CDH11 Cadherin-11, Gallus gallus

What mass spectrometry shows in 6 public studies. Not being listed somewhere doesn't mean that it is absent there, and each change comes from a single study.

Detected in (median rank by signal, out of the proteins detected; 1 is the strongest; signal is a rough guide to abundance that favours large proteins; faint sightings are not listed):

* chondrogenic micromass culture; rank 1500 of 5900 (1 study)
* brain; rank 2200 of 6300 (1 study)
* midbrain; rank 2400 of 5800 (1 study)
* embryonic fibroblasts; rank 1600 of 2300 (1 study)
* bursa of Fabricius (Gallus gallus with Reticuloendotheliosis virus); rank 3900 of 5600 (1 study)

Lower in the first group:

* day 6 vs day 1 of chondrogenic culture — chondrogenic micromass cultures from chicken embryonic limb bud chondroprogenitor cells — 5.5-fold (n=3)

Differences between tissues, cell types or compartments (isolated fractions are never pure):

* migrasomes (collagen) vs cell body — Gallus gallus embryo cells — 3.8-fold higher (n=3)